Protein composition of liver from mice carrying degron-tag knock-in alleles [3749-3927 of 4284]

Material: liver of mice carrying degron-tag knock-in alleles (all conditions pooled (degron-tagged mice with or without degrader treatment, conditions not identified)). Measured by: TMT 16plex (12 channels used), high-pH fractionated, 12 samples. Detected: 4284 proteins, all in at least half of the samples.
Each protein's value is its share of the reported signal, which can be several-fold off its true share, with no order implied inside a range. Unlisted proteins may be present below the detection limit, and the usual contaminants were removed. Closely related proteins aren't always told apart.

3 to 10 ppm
{"symbol": "Abcc9", "description": "ATP-binding cassette sub-family C member 9"}
{"symbol": "Abhd16a", "description": "Phosphatidylserine lipase ABHD16A"}
{"symbol": "Abhd4", "description": "(Lyso)-N-acylphosphatidylethanolamine lipase"}
{"symbol": "Abracl", "description": "Costars family protein ABRACL"}
{"symbol": "Acnat2", "description": "Acyl-coenzyme A amino acid N-acyltransferase 2"}
{"symbol": "Adck1", "description": "AarF domain-containing protein kinase 1"}
{"symbol": "Adipoq", "description": "Adiponectin"}
{"symbol": "Ang", "description": "Angiogenin"}
{"symbol": "Ankrd46", "description": "Ankyrin repeat domain-containing protein 46"}
{"symbol": "Asap2", "description": "Arf-GAP with SH3 domain, ANK repeat and PH domain-containing protein 2"}
{"symbol": "Atp1a3", "description": "Sodium/potassium-transporting ATPase subunit alpha-3"}
{"symbol": "Atp6v1d", "description": "V-type proton ATPase subunit D"}
{"symbol": "Bcam", "description": "Basal cell adhesion molecule"}
{"symbol": "Bop1", "description": "Ribosome biogenesis protein BOP1"}
{"symbol": "Brd4", "description": "Bromodomain-containing protein 4"}
{"symbol": "Bsdc1", "description": "BSD domain-containing protein 1"}
{"symbol": "Cbx1", "description": "Chromobox protein homolog 1"}
{"symbol": "Ccdc9", "description": "Coiled-coil domain-containing protein 9"}
{"symbol": "Cdkn2aip", "description": "CDKN2A-interacting protein"}
{"symbol": "Cep70", "description": "Centrosomal protein of 70 kDa"}
{"symbol": "Cetn2", "description": "Centrin-2"}
{"symbol": "Cideb", "description": "Lipid transferase CIDEB"}
{"symbol": "Cog4", "description": "Conserved oligomeric Golgi complex subunit 4"}
{"symbol": "Cog5", "description": "Conserved oligomeric Golgi complex subunit 5"}
{"symbol": "Cog7", "description": "Conserved oligomeric Golgi complex subunit 7"}
{"symbol": "Commd7", "description": "COMM domain-containing protein 7"}
{"symbol": "Comtd1", "description": "Catechol O-methyltransferase domain-containing protein 1"}
{"symbol": "Cpd", "description": "Carboxypeptidase D"}
{"symbol": "Crlf3", "description": "Cytokine receptor-like factor 3"}
{"symbol": "Cryzl1", "description": "Quinone oxidoreductase-like protein 1"}
{"symbol": "Ctps2", "description": "CTP synthase 2"}
{"symbol": "Ctu1", "description": "Cytoplasmic tRNA 2-thiolation protein 1"}
{"symbol": "Cwf19l1", "description": "CWF19-like protein 1"}
{"symbol": "Cyrib", "description": "CYFIP-related Rac1 interactor B"}
{"symbol": "Dennd10", "description": "DENN domain-containing protein 10"}
{"symbol": "Dennd4c", "description": "DENN domain-containing protein 4C"}
{"symbol": "Derl1", "description": "Derlin-1"}
{"symbol": "Dhx8", "description": "ATP-dependent RNA helicase DHX8"}
{"symbol": "Dnajb9", "description": "DnaJ homolog subfamily B member 9"}
{"symbol": "Dnajc10", "description": "DnaJ homolog subfamily C member 10"}
{"symbol": "Efl1", "description": "Elongation factor-like GTPase 1"}
{"symbol": "Ei24", "description": "Etoposide-induced protein 2.4"}
{"symbol": "Eif2ak2", "description": "Interferon-induced, double-stranded RNA-activated protein kinase"}
{"symbol": "Eif4ebp1", "description": "Eukaryotic translation initiation factor 4E-binding protein 1"}
{"symbol": "Eml3", "description": "Echinoderm microtubule-associated protein-like 3"}
{"symbol": "Erlin1", "description": "Erlin-1"}
{"symbol": "Exoc7", "description": "Exocyst complex component 7"}
{"symbol": "Exoc8", "description": "Exocyst complex component 8"}
{"symbol": "Fam20c", "description": "Extracellular serine/threonine protein kinase FAM20C"}
{"symbol": "Fam25a", "description": "Protein FAM25A"}
{"symbol": "Fmr1", "description": "Fragile X messenger ribonucleoprotein 1"}
{"symbol": "Fscn1", "description": "Fascin"}
{"symbol": "Gabpa", "description": "GA-binding protein alpha chain"}
{"symbol": "Galns", "description": "N-acetylgalactosamine-6-sulfatase"}
{"symbol": "Gatb", "description": "Glutamyl-tRNA(Gln) amidotransferase subunit B, mitochondrial"}
{"symbol": "Gmfg", "description": "Glia maturation factor gamma"}
{"symbol": "Gpat4", "description": "Glycerol-3-phosphate acyltransferase 4"}
{"symbol": "Gtf2a1", "description": "Transcription initiation factor IIA subunit 1"}
{"symbol": "Gtpbp10", "description": "GTP-binding protein 10"}
{"symbol": "Gtpbp4", "description": "GTP-binding protein 4"}
{"symbol": "H2-Q7/H2-Q8/H2-Q9", "description": "H-2 class I histocompatibility antigen, Q7 alpha chain"}
{"symbol": "Hcls1", "description": "Hematopoietic lineage cell-specific protein"}
{"symbol": "Hmox1", "description": "Heme oxygenase 1"}
{"symbol": "Htt", "description": "Huntingtin"}
{"symbol": "Hypk", "description": "Huntingtin-interacting protein K"}
{"symbol": "Igkv6-15", "description": "Immunoglobulin kappa variable 6-15"}
{"symbol": "Ints3", "description": "Integrator complex subunit 3"}
{"symbol": "Isy1", "description": "Pre-mRNA-splicing factor ISY1 homolog"}
{"symbol": "Itga3", "description": "Integrin alpha-3"}
{"symbol": "Itgb5", "description": "Integrin beta-5"}
{"symbol": "Kat8", "description": "Histone acetyltransferase KAT8"}
{"symbol": "Klhdc7a", "description": "Kelch domain-containing protein 7A"}
{"symbol": "Lamtor3", "description": "Ragulator complex protein LAMTOR3"}
{"symbol": "Ldhb", "description": "L-lactate dehydrogenase B chain"}
{"symbol": "Lnpep", "description": "Leucyl-cystinyl aminopeptidase"}
{"symbol": "Lpin2", "description": "Phosphatidate phosphatase LPIN2"}
{"symbol": "Luzp1", "description": "Leucine zipper protein 1"}
{"symbol": "Maea", "description": "E3 ubiquitin-protein transferase MAEA"}
{"symbol": "Mblac2", "description": "Acyl-coenzyme A thioesterase MBLAC2"}
{"symbol": "Mcc", "description": "Mutated in colorectal cancers"}
{"symbol": "Mcm2", "description": "DNA replication licensing factor MCM2"}
{"symbol": "Mcm3", "description": "DNA replication licensing factor MCM3"}
{"symbol": "Mcur1", "description": "Mitochondrial calcium uniporter regulator 1"}
{"symbol": "Met", "description": "Hepatocyte growth factor receptor"}
{"symbol": "Mms19", "description": "MMS19 nucleotide excision repair protein homolog"}
{"symbol": "Mon2", "description": "Protein MON2 homolog"}
{"symbol": "Mpdz", "description": "Multiple PDZ domain protein"}
{"symbol": "Mrpl52", "description": "Large ribosomal subunit protein mL52"}
{"symbol": "Mrps18c", "description": "Small ribosomal subunit protein bS18m"}
{"symbol": "Msr1", "description": "Macrophage scavenger receptor types I and II"}
{"symbol": "Myd88", "description": "Myeloid differentiation primary response protein MyD88"}
{"symbol": "Myo9b", "description": "Unconventional myosin-IXb"}
{"symbol": "Nagpa", "description": "N-acetylglucosamine-1-phosphodiester alpha-N-acetylglucosaminidase"}
{"symbol": "Ncdn", "description": "Neurochondrin"}
{"symbol": "Nfkb1", "description": "Nuclear factor NF-kappa-B p105 subunit"}
{"symbol": "Nop10", "description": "H/ACA ribonucleoprotein complex subunit 3"}
{"symbol": "Nr2f6", "description": "Nuclear receptor subfamily 2 group F member 6"}
{"symbol": "Nudt6", "description": "Nucleoside diphosphate-linked moiety X motif 6"}
{"symbol": "Nudt8", "description": "Mitochondrial coenzyme A diphosphatase NUDT8"}
{"symbol": "Nudt9", "description": "ADP-ribose pyrophosphatase, mitochondrial"}
{"symbol": "Nup133", "description": "Nuclear pore complex protein Nup133"}
{"symbol": "Pabpn1", "description": "Polyadenylate-binding protein 2"}
{"symbol": "Pank3", "description": "Pantothenate kinase 3"}
{"symbol": "Patj", "description": "InaD-like protein"}
{"symbol": "Pck2", "description": "Phosphoenolpyruvate carboxykinase [GTP], mitochondrial"}
{"symbol": "Pde3b", "description": "cGMP-inhibited 3',5'-cyclic phosphodiesterase 3B"}
{"symbol": "Pgghg", "description": "Protein-glucosylgalactosylhydroxylysine glucosidase"}
{"symbol": "Pin1", "description": "Peptidyl-prolyl cis-trans isomerase NIMA-interacting 1"}
{"symbol": "Plekha6", "description": "Pleckstrin homology domain-containing family A member 6"}
{"symbol": "Plekho2", "description": "Pleckstrin homology domain-containing family O member 2"}
{"symbol": "Pnkd", "description": "Probable thioesterase PNKD"}
{"symbol": "Ppcdc", "description": "Phosphopantothenoylcysteine decarboxylase"}
{"symbol": "Ppl", "description": "Periplakin"}
{"symbol": "Prox1", "description": "Prospero homeobox protein 1"}
{"symbol": "Prps2", "description": "Ribose-phosphate pyrophosphokinase 2"}
{"symbol": "Ptcd2", "description": "Pentatricopeptide repeat-containing protein 2, mitochondrial"}
{"symbol": "Q99KU6", "description": "Bombesin receptor-activated protein C6orf89 homolog"}
{"symbol": "Rab11fip1", "description": "Rab11 family-interacting protein 1"}
{"symbol": "Rab3ip", "description": "Rab-3A-interacting protein"}
{"symbol": "Ralbp1", "description": "RalA-binding protein 1"}
{"symbol": "Rcc2", "description": "Protein RCC2"}
{"symbol": "Rex1bd", "description": "Required for excision 1-B domain-containing protein"}
{"symbol": "Rimoc1", "description": "RAB7A-interacting MON1-CCZ1 complex subunit 1"}
{"symbol": "Rprd2", "description": "Regulation of nuclear pre-mRNA domain-containing protein 2"}
{"symbol": "Sbno1", "description": "Protein strawberry notch homolog 1"}
{"symbol": "Selenop", "description": "Selenoprotein P"}
{"symbol": "Septin10", "description": "Septin-10"}
{"symbol": "Serpind1", "description": "Heparin cofactor 2"}
{"symbol": "Sh3glb1", "description": "Endophilin-B1"}
{"symbol": "Sil1", "description": "Nucleotide exchange factor SIL1"}
{"symbol": "Slc17a2", "description": "Sodium-dependent phosphate transport protein 3"}
{"symbol": "Slco1a4", "description": "Solute carrier organic anion transporter family member 1A4"}
{"symbol": "Smg1", "description": "Serine/threonine-protein kinase SMG1"}
{"symbol": "Smndc1", "description": "Survival of motor neuron-related-splicing factor 30"}
{"symbol": "Smoc1", "description": "SPARC-related modular calcium-binding protein 1"}
{"symbol": "Smurf2", "description": "E3 ubiquitin-protein ligase SMURF2"}
{"symbol": "Snf8", "description": "Vacuolar-sorting protein SNF8"}
{"symbol": "Snrnp40", "description": "U5 small nuclear ribonucleoprotein 40 kDa protein"}
{"symbol": "Spp2", "description": "Secreted phosphoprotein 24"}
{"symbol": "Stam2", "description": "Signal transducing adapter molecule 2"}
{"symbol": "Stk3", "description": "Serine/threonine-protein kinase 3"}
{"symbol": "Strn3", "description": "Striatin-3"}
{"symbol": "Stx16", "description": "Syntaxin-16"}
{"symbol": "Stxbp1", "description": "Syntaxin-binding protein 1"}
{"symbol": "Sumf1", "description": "Formylglycine-generating enzyme"}
{"symbol": "Sympk", "description": "Symplekin"}
{"symbol": "Syne1", "description": "Nesprin-1"}
{"symbol": "Syne2", "description": "Nesprin-2"}
{"symbol": "Syvn1", "description": "E3 ubiquitin-protein ligase synoviolin"}
{"symbol": "Tarbp2", "description": "RISC-loading complex subunit TARBP2"}
{"symbol": "Tgtp1/Tgtp2", "description": "T-cell-specific guanine nucleotide triphosphate-binding protein 1"}
{"symbol": "Tmem177", "description": "Transmembrane protein 177"}
{"symbol": "Tmem43", "description": "Transmembrane protein 43"}
{"symbol": "Tnpo2", "description": "Transportin-2"}
{"symbol": "Tomm34", "description": "Mitochondrial import receptor subunit TOM34"}
{"symbol": "Tpm2", "description": "Tropomyosin beta chain"}
{"symbol": "Trim56", "description": "E3 ubiquitin-protein ligase TRIM56"}
{"symbol": "Trip12", "description": "E3 ubiquitin-protein ligase TRIP12"}
{"symbol": "Trip4", "description": "Activating signal cointegrator 1"}
{"symbol": "Txlna", "description": "Alpha-taxilin"}
{"symbol": "Uap1l1", "description": "UDP-N-acetylhexosamine pyrophosphorylase-like protein 1"}
{"symbol": "Ube2o", "description": "(E3-independent) E2 ubiquitin-conjugating enzyme UBE2O"}
{"symbol": "Ubqln2", "description": "Ubiquilin-2"}
{"symbol": "Ubxn7", "description": "UBX domain-containing protein 7"}
{"symbol": "Use1", "description": "Vesicle transport protein USE1"}
{"symbol": "Usp39", "description": "Ubiquitin carboxyl-terminal hydrolase 39"}
{"symbol": "Utp15", "description": "U3 small nucleolar RNA-associated protein 15 homolog"}
{"symbol": "Wdr11", "description": "WD repeat-containing protein 11"}
{"symbol": "Wdr37", "description": "WD repeat-containing protein 37"}
{"symbol": "Wdr44", "description": "WD repeat-containing protein 44"}
{"symbol": "Wdr46", "description": "WD repeat-containing protein 46"}
{"symbol": "Wdr48", "description": "WD repeat-containing protein 48"}
{"symbol": "Wdr74", "description": "WD repeat-containing protein 74"}
{"symbol": "Wdr82", "description": "WD repeat-containing protein 82"}
{"symbol": "Zc3h7b", "description": "Zinc finger CCCH type containing 7B"}
{"symbol": "Zcchc7", "description": "Zinc finger CCHC domain-containing protein 7"}
{"symbol": "Zfyve19", "description": "Abscission/NoCut checkpoint regulator"}
{"symbol": "Znf787", "description": "Zinc finger protein 787"}
{"symbol": "Zng1", "description": "Zinc-regulated GTPase metalloprotein activator 1"}